**CALB1 (Calbindin) in Macaca mulatta**

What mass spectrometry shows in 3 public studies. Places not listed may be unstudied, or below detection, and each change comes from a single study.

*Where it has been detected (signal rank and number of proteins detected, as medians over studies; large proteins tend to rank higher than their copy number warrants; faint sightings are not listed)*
hypothalamus; rank 380 of 6100 (1 study)
hippocampus; rank 440 of 5800 (1 study)
supramarginal gyrus; rank 680 of 6200 (1 study)
superior temporal gyrus; rank 820 of 6000 (1 study)
frontal pole; rank 940 of 6000 (1 study)
cerebrospinal fluid; rank 360 of 750 (1 study)
entorhinal cortex; rank 520 of 1300 (1 study)
pituitary gland; rank 1700 of 7200 (1 study)

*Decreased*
elderly (23-27 years) vs juvenile (3 years) [supramarginal gyrus of the brain of female rhesus macaques]: 1.7-fold (n=4)